== TCDM_05968 (Uncharacterized protein), Trypanosoma cruzi ==

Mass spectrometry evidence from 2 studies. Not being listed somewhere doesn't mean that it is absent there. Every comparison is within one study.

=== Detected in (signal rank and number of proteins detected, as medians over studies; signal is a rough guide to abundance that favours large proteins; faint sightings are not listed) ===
- cultured cells	no. 280 of 3400 (2 studies, 190 to 380)
- cultured cells (Trypanosoma cruzi with Rattus norvegicus)	no. 330 of 3100 (1 study)

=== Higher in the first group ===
- metacyclic trypomastigotes vs epimastigotes [Trypanosoma cruzi Sylvio X10 metacyclic trypomastigotes purified from culture vs Trypanosoma cruzi Sylvio X10 epimastigotes from axenic culture]: 1.4x (n=4)

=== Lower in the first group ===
- cell-derived trypomastigotes vs epimastigotes [Trypanosoma cruzi Sylvio X10 cell culture-derived trypomastigotes from infected H9-C2 cardiomyocyte cultures vs Trypanosoma cruzi Sylvio X10 epimastigotes from axenic culture]: 1.5x (n=4)